Danio rerio Ras-related GTP-binding protein (rragca)

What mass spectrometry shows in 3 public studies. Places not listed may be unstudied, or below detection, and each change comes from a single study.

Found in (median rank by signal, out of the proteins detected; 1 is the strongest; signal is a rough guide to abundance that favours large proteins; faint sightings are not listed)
- atrium | #1500 of 5300 (1 study)
- ventricle | #1700 of 5000 (1 study)
- liver | #2900 of 5200 (1 study)
- PAC2 cells | #4100 of 6400 (1 study)